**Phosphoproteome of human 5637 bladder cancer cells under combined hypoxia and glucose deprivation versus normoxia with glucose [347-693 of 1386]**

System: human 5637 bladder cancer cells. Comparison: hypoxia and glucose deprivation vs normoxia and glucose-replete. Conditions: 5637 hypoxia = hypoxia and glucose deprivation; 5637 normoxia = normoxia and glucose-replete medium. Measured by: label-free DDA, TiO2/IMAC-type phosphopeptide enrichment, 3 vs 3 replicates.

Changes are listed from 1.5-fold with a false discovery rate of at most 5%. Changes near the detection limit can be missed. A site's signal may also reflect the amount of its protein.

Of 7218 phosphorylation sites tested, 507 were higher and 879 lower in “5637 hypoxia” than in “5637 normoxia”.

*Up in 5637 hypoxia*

| symbol | residue | protein id | fold change | replicates agreeing |
| --- | --- | --- | --- | --- |
| RPS6KA4 | T687 | O75676 | 3.2x | 3/3 |
| SPTBN1 | S2358 | Q01082 | 3.2x | 3/3 |
| DYNC1LI1 | T513 | Q9Y6G9 | 3.2x | 3/3 |
| SGTA | T81 | O43765 | 3.2x | 3/3 |
| AHNAK | T4100 | Q09666 | 3.2x | 3/3 |
| CEP131 | S47 | Q9UPN4 | 3.2x | 3/3 |
| DROSHA | S357 | Q9NRR4 | 3.2x | 2/2 |
| AFDN | S1799 | P55196 | 3.2x | 3/3 |
| SCEL | S389 | O95171 | 3.2x | 3/3 |
| CLK1 | T138 | P49759 | 3.1x | 3/3 |
| C1orf226 | S18 | A1L170 | 3.1x | 3/3 |
| OSBPL3 | S251 | Q9H4L5 | 3.1x | 3/3 |
| SNRK | S362 | Q9NRH2 | 3.1x | 3/3 |
| CLK1/CLK4 | S341 | P49759 | 3.1x | 3/3 |
| LMO7 | S246 | Q8WWI1 | 3.1x | 3/3 |
| RBM10 | S61 | P98175 | 3.1x | 3/3 |
| SLC4A7 | S242 | Q9Y6M7 | 3.1x | 3/3 |
| AHCTF1 | S1218 | Q8WYP5 | 3.1x | 3/3 |
| ZDHHC5 | S398 | Q9C0B5 | 3.1x | 3/3 |
| MARCKSL1 | T148 | P49006 | 3.1x | 3/3 |
| SPAG9 | T595 | O60271 | 3.1x | 3/3 |
| AFDN | S424 | P55196 | 3.1x | 3/3 |
| SYNRG | S1075 | Q9UMZ2 | 3.1x | 3/3 |
| TNFAIP3 | S537 | P21580 | 3x | 3/3 |
| TJP2 | S978 | Q9UDY2 | 3x | 3/3 |
| EPB41L1 | S639 | Q9H4G0 | 3x | 3/3 |
| TCOF1 | T173 | Q13428 | 3x | 3/3 |
| AHNAK | S210 | Q09666 | 3x | 3/3 |
| STMN1/STMN2 | S46 | P16949 | 3x | 3/3 |
| KHDC4 | S572 | Q7Z7F0 | 3x | 3/3 |
| SLC16A3 | S436 | O15427 | 3x | 3/3 |
| PABIR2 | S137 | Q7Z309 | 3x | 2/2 |
| PHIP | S1315 | Q8WWQ0 | 3x | 3/3 |
| LARP7 | S337 | Q4G0J3 | 3x | 3/3 |
| CLK4 | S136 | Q9HAZ1 | 2.9x | 3/3 |
| MARCKSL1 | S120 | P49006 | 2.9x | 3/3 |
| YBX3 | S293 | P16989 | 2.9x | 3/3 |
| OSBP | S240 | P22059 | 2.9x | 3/3 |
| EIF3J | T109 | O75822 | 2.9x | 3/3 |
| POM121C/POM121B/POM121 | S674 | A8CG34 | 2.9x | 3/3 |
| ASF1A | S175 | Q9Y294 | 2.9x | 3/3 |
| AHNAK | T3716 | Q09666 | 2.9x | 3/3 |
| SPTBN1 | T2328 | Q01082 | 2.9x | 3/3 |
| PFKFB2 | S466 | O60825 | 2.9x | 3/3 |
| LMO7 | S704 | Q8WWI1 | 2.8x | 3/3 |
| REPS1 | S170 | Q96D71 | 2.8x | 3/3 |
| SARG | S532 | Q9BW04 | 2.8x | 3/3 |
| ZHX1 | S202 | Q9UKY1 | 2.8x | 2/2 |
| KAT7 | S102 | O95251 | 2.8x | 2/2 |
| TOR1AIP1 | S154 | Q5JTV8 | 2.8x | 3/3 |
| ABLIM1 | S452 | O14639 | 2.8x | 3/3 |
| ETS1 | S282 | P14921 | 2.8x | 3/3 |
| STIM1 | S519 | Q13586 | 2.8x | 3/3 |
| YWHAZ | S45 | P63104 | 2.8x | 2/2 |
| DLC1 | S842 | Q96QB1 | 2.7x | 3/3 |
| IRS2 | S594 | Q9Y4H2 | 2.7x | 3/3 |
| STK25/STK24/STK26 | T168 | O00506 | 2.7x | 3/3 |
| PFKP | S386 | Q01813 | 2.7x | 3/3 |
| PHLDB2 | T898 | Q86SQ0 | 2.7x | 3/3 |
| NASP | T390 | P49321 | 2.7x | 3/3 |
| VAV2 | S663 | P52735 | 2.7x | 3/3 |
| AHCTF1 | S1232 | Q8WYP5 | 2.7x | 2/2 |
| WDFY3 | S2278 | Q8IZQ1 | 2.7x | 3/3 |
| RBSN | S548 | Q9H1K0 | 2.7x | 3/3 |
| SYTL1 | S392 | Q8IYJ3 | 2.7x | 2/2 |
| FLNB | S2478 | O75369 | 2.7x | 3/3 |
| THOC5 | T328 | Q13769 | 2.7x | 3/3 |
| WASHC2A/WASHC2C | S802 | Q641Q2 | 2.7x | 3/3 |
| WDR13 | S74 | Q9H1Z4 | 2.7x | 3/3 |
| CDK12 | T893 | Q9NYV4 | 2.7x | 3/3 |
| TRIM28 | S473 | Q13263 | 2.7x | 3/3 |
| EIF4EBP1 | T77 | Q13541 | 2.7x | 3/3 |
| PAG1 | S295 and/or S298 | Q9NWQ8 | 2.7x | 3/3 |
| ANXA2/ANXA2P2 | S12 | P07355 | 2.7x | 3/3 |
| DOCK7 | S2129 | Q96N67 | 2.7x | 3/3 |
| FMNL1 | S184 | O95466 | 2.7x | 3/3 |
| AKT3 | S476 | Q9Y243 | 2.7x | 3/3 |
| AKT3 | S472 | Q9Y243 | 2.7x | 3/3 |
| TMEM87A | S475 | Q8NBN3 | 2.7x | 3/3 |
| TCF20 | S1259 | Q9UGU0 | 2.7x | 3/3 |
| BCLAF1 | S222 | Q9NYF8 | 2.6x | 3/3 |
| NHSL1 | T382 | Q5SYE7 | 2.6x | 3/3 |
| AHNAK | S332 | Q09666 | 2.6x | 3/3 |
| KRT7 | S38 | P08729 | 2.6x | 3/3 |
| STRN3 | S202 | Q13033 | 2.6x | 3/3 |
| CTPS1 | S575 | P17812 | 2.6x | 3/3 |
| LMO7 | S1510 | Q8WWI1 | 2.6x | 3/3 |
| ZDHHC5 | T348 | Q9C0B5 | 2.6x | 3/3 |
| MIA2 | S1125 | Q96PC5 | 2.6x | 3/3 |
| MADD | S813 | Q8WXG6 | 2.6x | 3/3 |
| EIF2S2 | S67 | P20042 | 2.6x | 3/3 |
| ARHGAP12 | S176 | Q8IWW6 | 2.6x | 2/2 |
| BCAR3 | S370 | O75815 | 2.6x | 3/3 |
| SH3BP4 | S246 | Q9P0V3 | 2.6x | 3/3 |
| MRTFB | S211 | Q9ULH7 | 2.6x | 3/3 |
| PKP4 | S438 | Q99569 | 2.6x | 3/3 |
| SLC44A1 | S644 | Q8WWI5 | 2.6x | 2/2 |
| PALM2AKAP2 | S951 | Q9Y2D5 | 2.6x | 3/3 |
| ESYT2 | S739 | A0FGR8 | 2.5x | 3/3 |
| SLC20A1 | S265 | Q8WUM9 | 2.5x | 3/3 |
| PPFIA1 | T572 | Q13136 | 2.5x | 3/3 |
| WDR13 | S70 | Q9H1Z4 | 2.5x | 3/3 |
| SAV1 | S94 | Q9H4B6 | 2.5x | 3/3 |
| RAB18 | S144 | Q9NP72 | 2.5x | 3/3 |
| KLC2 | S610 | Q9H0B6 | 2.5x | 3/3 |
| ARHGAP12 | S423 | Q8IWW6 | 2.5x | 3/3 |
| KDF1 | S11 | Q8NAX2 | 2.5x | 3/3 |
| TBC1D5 | S539 | Q92609 | 2.5x | 2/2 |
| BCAR3 | S395 | O75815 | 2.5x | 3/3 |
| MINK1 | S674 | Q8N4C8 | 2.5x | 3/3 |
| GAPVD1 | S902 | Q14C86 | 2.5x | 3/3 |
| CEP170 | S633 | Q5SW79 | 2.5x | 2/2 |
| AHNAK | S5749 | Q09666 | 2.5x | 3/3 |
| TNFAIP3 | S729 | P21580 | 2.5x | 3/3 |
| AKAP12 | S388 | Q02952 | 2.5x | 3/3 |
| BSDC1 | S387 | Q9NW68 | 2.5x | 3/3 |
| IRS2 | S577 | Q9Y4H2 | 2.5x | 3/3 |
| RBM14 | S618 | Q96PK6 | 2.4x | 3/3 |
| SLC39A10 | S591 | Q9ULF5 | 2.4x | 2/2 |
| FKBP15 | S979 | Q5T1M5 | 2.4x | 3/3 |
| FAM83B | S803 | Q5T0W9 | 2.4x | 3/3 |
| IVL | S16 | P07476 | 2.4x | 3/3 |
| ARAF | S157 | P10398 | 2.4x | 3/3 |
| NUP93 | S52 | Q8N1F7 | 2.4x | 3/3 |
| ITGB4 | S1483 | P16144 | 2.4x | 3/3 |
| PKP2 | S329 | Q99959 | 2.4x | 3/3 |
| PPP1R13L | S158 | Q8WUF5 | 2.4x | 3/3 |
| RPS8 | T130 | P62241 | 2.4x | 3/3 |
| PHLDB1 | S470 | Q86UU1 | 2.4x | 3/3 |
| GYS1 | S653 | P13807 | 2.4x | 3/3 |
| GYS1 | S657 | P13807 | 2.4x | 3/3 |
| SYNE2 | S2781 | Q8WXH0 | 2.4x | 3/3 |
| NIBAN1 | S639 | Q9BZQ8 | 2.4x | 3/3 |
| AHNAK | S5752 | Q09666 | 2.4x | 3/3 |
| BAD | S118 | Q92934 | 2.3x | 3/3 |
| NUMB | S634 | P49757 | 2.3x | 3/3 |
| PANK4 | T406 | Q9NVE7 | 2.3x | 2/2 |
| SERBP1 | S330 | Q8NC51 | 2.3x | 3/3 |
| EIF2S2 | T111 | P20042 | 2.3x | 3/3 |
| ARHGDIA | S34 | P52565 | 2.3x | 3/3 |
| DOCK2 | S1706 | Q92608 | 2.3x | 3/3 |

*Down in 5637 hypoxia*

| gene | residue | protein id | fold change | replicates agreeing |
| --- | --- | --- | --- | --- |
| POLR1G | S285 | O15446 | 3.4x | 3/3 |
| SLFN13 | S170 | Q68D06 | 3.4x | 2/2 |
| MAP7D1 | S113 | Q3KQU3 | 3.3x | 3/3 |
| KIF20A | S532 | O95235 | 3.3x | 2/2 |
| PALLD | S893 | Q8WX93 | 3.3x | 3/3 |
| SARG | T456 | Q9BW04 | 3.3x | 3/3 |
| STK17A | S28 | Q9UEE5 | 3.3x | 3/3 |
| STRIP1 | S59 | Q5VSL9 | 3.2x | 3/3 |
| FTSJ1 | S271 | Q9UET6 | 3.2x | 2/2 |
| MKI67 | S2466 | P46013 | 3.2x | 2/2 |
| TCOF1 | T983 | Q13428 | 3.2x | 2/2 |
| PHF2 | S905 | O75151 | 3.2x | 3/3 |
| POLE3 | S122 | Q9NRF9 | 3.2x | 3/3 |
| NASP | S497 | P49321 | 3.2x | 3/3 |
| RBL1 | S988 | P28749 | 3.2x | 3/3 |
| ZNF609 | T746 | O15014 | 3.2x | 3/3 |
| BCL7C | S126 | Q8WUZ0 | 3.2x | 2/2 |
| VIM | S459 | P08670 | 3.2x | 2/2 |
| NAA10 | S182 | P41227 | 3.2x | 2/2 |
| MAP4 | S624 | P27816 | 3.1x | 2/2 |
| TRIM29 | S104 | Q14134 | 3.1x | 3/3 |
| TMEM94 | S798 | Q12767 | 3.1x | 3/3 |
| TPX2 | S738 | Q9ULW0 | 3.1x | 3/3 |
| STK10 | T952 | O94804 | 3.1x | 3/3 |
| NAP1L4 | S12 | Q99733 | 3.1x | 2/2 |
| HELZ | S1317 | P42694 | 3.1x | 3/3 |
| EDC3 | S131 | Q96F86 | 3.1x | 3/3 |
| IRF2BP2 | S240 | Q7Z5L9 | 3.1x | 3/3 |
| GTF3C1 | S1062 | Q12789 | 3.1x | 3/3 |
| HSP90AA1 | S231 | P07900 | 3.1x | 3/3 |
| CTNND1 | T906 | O60716 | 3.1x | 2/2 |
| TRIM29 | S21 | Q14134 | 3.1x | 3/3 |
| CCP110 | S400 | O43303 | 3.1x | 2/2 |
| GPRIN1 | S229 | Q7Z2K8 | 3.1x | 3/3 |
| UBAP2L | S416 | Q14157 | 3.1x | 3/3 |
| GIGYF2 | S26 | Q6Y7W6 | 3.1x | 3/3 |
| LCP1 | S5 | P13796 | 3.1x | 3/3 |
| NONO | T450 | Q15233 | 3x | 3/3 |
| HP1BP3 | S156 | Q5SSJ5 | 3x | 3/3 |
| CHAMP1 | S355 | Q96JM3 | 3x | 3/3 |
| UBAP2L | S477 | Q14157 | 3x | 3/3 |
| EIF4G1 | S1231 | Q04637 | 3x | 3/3 |
| NMNAT1 | S117 | Q9HAN9 | 3x | 3/3 |
| LARP1 | S774 | Q6PKG0 | 3x | 3/3 |
| EMSY | S209 | Q7Z589 | 3x | 3/3 |
| TP63 | S463 | Q9H3D4 | 3x | 2/2 |
| NFIC | S343 | P08651 | 3x | 2/2 |
| MPRIP | S365 | Q6WCQ1 | 3x | 3/3 |
| RRBP1 | S615 | Q9P2E9 | 3x | 3/3 |
| PRRC2B | S556 | Q5JSZ5 | 3x | 2/2 |
| ELF3 | S215 | P78545 | 3x | 3/3 |
| TJP2 | T1131 | Q9UDY2 | 3x | 3/3 |
| AKAP11 | S448 | Q9UKA4 | 3x | 3/3 |
| MGRN1 | S524 | O60291 | 3x | 2/2 |
| MGA | S1195 | Q8IWI9 | 3x | 3/3 |
| BCL9L | S88 | Q86UU0 | 3x | 3/3 |
| CDK1/CDK2/CDK3 | Y15 | P06493 | 3x | 3/3 |
| MICALL1 | S414 | Q8N3F8 | 3x | 3/3 |
| NIFK | T223 | Q9BYG3 | 3x | 3/3 |
| COIL | T303 | P38432 | 3x | 3/3 |
| EIF3B | S119 | P55884 | 3x | 3/3 |
| PPP1R3D | S46 | O95685 | 2.9x | 3/3 |
| NRBF2 | S113 | Q96F24 | 2.9x | 2/2 |
| ANO1 | S974 | Q5XXA6 | 2.9x | 3/3 |
| EPB41L1 | S678 | Q9H4G0 | 2.9x | 2/2 |
| STMN1 | S25 | P16949 | 2.9x | 3/3 |
| AHNAK | S5780 | Q09666 | 2.9x | 2/2 |
| SPECC1L | S384 | Q69YQ0 | 2.9x | 3/3 |
| PALM2AKAP2 | S979 | Q9Y2D5 | 2.9x | 3/3 |
| MKI67 | S827 | P46013 | 2.9x | 2/2 |
| TRA2B | T201 | P62995 | 2.9x | 3/3 |
| ZNF444 | S235 | Q8N0Y2 | 2.9x | 2/2 |
| KCTD3 | S711 | Q9Y597 | 2.9x | 2/2 |
| ZC3H13 | S64 | Q5T200 | 2.9x | 2/2 |
| MARCKS | S27 | P29966 | 2.9x | 3/3 |
| ATAD2 | S342 | Q6PL18 | 2.9x | 2/2 |
| EEF2K | S470 | O00418 | 2.9x | 3/3 |
| ZC3HAV1 | S378 | Q7Z2W4 | 2.9x | 3/3 |
| PACS1 | T46 | Q6VY07 | 2.8x | 2/2 |
| SAMHD1 | T21 | Q9Y3Z3 | 2.8x | 2/2 |
| PXN | S126 | P49023 | 2.8x | 3/3 |
| MARCKSL1 | S104 | P49006 | 2.8x | 3/3 |
| CRYBG1 | S489 | Q9Y4K1 | 2.8x | 2/2 |
| IRF6 | S424 | O14896 | 2.8x | 3/3 |
| HERC1 | S2720 | Q15751 | 2.8x | 2/2 |
| LMNB2 | S422 | Q03252 | 2.8x | 3/3 |
| FOXQ1 | S248 | Q9C009 | 2.8x | 2/2 |
| TNKS1BP1 | S1138 | Q9C0C2 | 2.8x | 3/3 |
| SRRM2 | S846 | Q9UQ35 | 2.8x | 3/3 |
| SORT1 | S825 | Q99523 | 2.8x | 3/3 |
| URI1 | S372 | O94763 | 2.8x | 3/3 |
| MPZL1 | S210 | O95297 | 2.8x | 3/3 |
| FOXK1 | S101 | P85037 | 2.8x | 2/2 |
| H1-5 | T11 | P16401 | 2.8x | 2/2 |
| BAG3 | S291 | O95817 | 2.8x | 2/2 |
| IRF2BP2 | S460 | Q7Z5L9 | 2.8x | 3/3 |
| PLEKHA7 | S907 | Q6IQ23 | 2.8x | 3/3 |
| MACROH2A1 | T129 | O75367 | 2.8x | 3/3 |
| TCOF1 | S1257 | Q13428 | 2.8x | 3/3 |
| CCDC14 | S798 | Q49A88 | 2.8x | 3/3 |
| NUCKS1 | T179 | Q9H1E3 | 2.8x | 3/3 |
| RANBP1 | S14 | P43487 | 2.8x | 3/3 |
| TJP1 | S899 | Q07157 | 2.8x | 3/3 |
| NELFE | S353 | P18615 | 2.8x | 3/3 |
| CTTNBP2NL | S488 | Q9P2B4 | 2.8x | 3/3 |
| ESCO2 | S75 | Q56NI9 | 2.7x | 3/3 |
| PIK3C2A | S259 | O00443 | 2.7x | 3/3 |
| NOPCHAP1 | S178 | Q8N5I9 | 2.7x | 3/3 |
| MARK2 | S390 | Q7KZI7 | 2.7x | 3/3 |
| AFF4 | S836 | Q9UHB7 | 2.7x | 2/2 |
| RIF1 | S1688 | Q5UIP0 | 2.7x | 2/2 |
| TPD52L2 | S12 | O43399 | 2.7x | 3/3 |
| TOP2B | S1424 | Q02880 | 2.7x | 3/3 |
| STMN1 | S38 | P16949 | 2.7x | 3/3 |
| ZC3HC1 | S24 | Q86WB0 | 2.7x | 3/3 |
| MFF | S157 | Q9GZY8 | 2.7x | 2/2 |
| CHAMP1 | S405 | Q96JM3 | 2.7x | 3/3 |
| PLEC | S4675 | Q15149 | 2.7x | 3/3 |
| MAP7D1 | T21 | Q3KQU3 | 2.7x | 3/3 |
| MAP7D3 | S461 | Q8IWC1 | 2.7x | 2/2 |
| RRP1B | T728 | Q14684 | 2.7x | 2/2 |
| BCL9L | S947 | Q86UU0 | 2.7x | 3/3 |
| UNG | T60 | P13051 | 2.7x | 3/3 |
| PPP1R12A | S507 | O14974 | 2.7x | 3/3 |
| GLI3 | S664 | P10071 | 2.7x | 3/3 |
| PDS5A | T1208 | Q29RF7 | 2.7x | 3/3 |
| DOT1L | S834 | Q8TEK3 | 2.7x | 3/3 |
| XRCC1 | S241 | P18887 | 2.7x | 3/3 |
| MAP4 | T687 | P27816 | 2.7x | 2/2 |
| PATL1 | T194 | Q86TB9 | 2.7x | 3/3 |
| AHCTF1 | S1283 | Q8WYP5 | 2.7x | 3/3 |
| SMAD3 | T8 | P84022 | 2.7x | 3/3 |
| TANC1 | S339 | Q9C0D5 | 2.7x | 3/3 |
| RSL1D1 | S427 | O76021 | 2.7x | 3/3 |
| FAM83H | S844 | Q6ZRV2 | 2.6x | 3/3 |
| CDC5L | T442 | Q99459 | 2.6x | 3/3 |
| MARCKSL1 | S22 | P49006 | 2.6x | 3/3 |
| LEO1 | S66 | Q8WVC0 | 2.6x | 3/3 |
| ATXN2L | S424 | Q8WWM7 | 2.6x | 3/3 |
| SVIL | S261 | O95425 | 2.6x | 3/3 |
| OSBPL5 | S747 | Q9H0X9 | 2.6x | 2/2 |

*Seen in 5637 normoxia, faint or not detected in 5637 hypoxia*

| gene | residue | accession | replicates detected |
| --- | --- | --- | --- |
| RCOR3 | S156 | Q9P2K3 | 3/3 |
| DHX16 | S338 and/or S348 | O60231 | 3/3 |
| BBLN | S82 | Q9BUW7 | 3/3 |
| SOX7 | S166 | Q9BT81 | 3/3 |
| NSMCE3 | S64 | Q96MG7 | 3/3 |
| PBRM1 | S178 | Q86U86 | 3/3 |
| MKI67 | T1923 | P46013 | 3/3 |
| CC2D1A | S239 | Q6P1N0 | 3/3 |
| UBAP2L | S439 | Q14157 | 3/3 |
| CARHSP1 | T23 | Q9Y2V2 | 3/3 |
| PTOV1 | S36 | Q86YD1 | 3/3 |
| KIF21A | S1271 | Q7Z4S6 | 3/3 |
| GRB10 | S104 | Q13322 | 3/3 |
| USP20 | T377 | Q9Y2K6 | 3/3 |
| COL17A1 | S382 | Q9UMD9 | 3/3 |
| GPBP1 | S49 | Q86WP2 | 3/3 |
| YBX3/YBX1/YBX2 | S134 | P16989 | 3/3 |
| SETX | S947 | Q7Z333 | 3/3 |
| SKA3 | S110 | Q8IX90 | 3/3 |
| NSD1 | S2471 | Q96L73 | 3/3 |
| SCRIB | S1437 | Q14160 | 3/3 |
| MYO18A | S164 | Q92614 | 3/3 |
| PPP4R3B | S840 | Q5MIZ7 | 3/3 |
| ERF | S185 | P50548 | 3/3 |
| DTL | T429 | Q9NZJ0 | 3/3 |
| ARHGAP29 | S357 | Q52LW3 | 3/3 |
| EPB41 | S555 | P11171 | 3/3 |
| ARHGEF18 | S1348 | Q6ZSZ5 | 3/3 |
| SZRD1 | S74 | Q7Z422 | 3/3 |
| FLNB | S983 | O75369 | 3/3 |
| TRERF1 | T767 | Q96PN7 | 3/3 |
| PEX19 | S147 | P40855 | 3/3 |
| CDCA2 | S710 | Q69YH5 | 3/3 |
| DNMT3A | S255 | Q9Y6K1 | 3/3 |
| MARK3 | S400 | P27448 | 3/3 |
| RERE | T599 | Q9P2R6 | 3/3 |
| DLGAP5 | S777 | Q15398 | 3/3 |
| ZRANB2 | S165 | O95218 | 3/3 |
| RRP1B | S706 | Q14684 | 3/3 |
| ABCA1 | S1296 | O95477 | 3/3 |
| TMPO | S385 | P42167 | 3/3 |
| ZFYVE26 | S297 | Q68DK2 | 3/3 |
| ESS2 | S292 | Q96DF8 | 3/3 |
| POLA2 | T130 | Q14181 | 3/3 |
| ILF3 | S762 | Q12906 | 3/3 |
| SCNM1 | S219 | Q9BWG6 | 3/3 |
| PCDHGC3 | S780 | Q9UN70 | 3/3 |
| MKI67 | T1476 | P46013 | 3/3 |
| C2CD5 | S852 | Q86YS7 | 3/3 |
| UVRAG | S571 | Q9P2Y5 | 3/3 |
| MKI67 | S1937 | P46013 | 3/3 |
| NUSAP1 | T182 | Q9BXS6 | 3/3 |
| DOCK7 | S30 | Q96N67 | 3/3 |
| ARHGEF19 | S336 | Q8IW93 | 3/3 |
| ATAD5 | S306 | Q96QE3 | 3/3 |
| NPM1 | S137 | P06748 | 3/3 |
| MKI67 | T2325 | P46013 | 3/3 |
| BCL9L | S991 | Q86UU0 | 3/3 |
| CEBPD | S191 | P49716 | 3/3 |
| GPRIN1 | S104 | Q7Z2K8 | 3/3 |
| WASHC2A/WASHC2C | S498 | Q641Q2 | 3/3 |
| BAZ1B | S330 | Q9UIG0 | 3/3 |
| TCF12 | S386 | Q99081 | 3/3 |
| BAZ2A | S1783 | Q9UIF9 | 3/3 |
| JPT1 | S71 | Q9UK76 | 3/3 |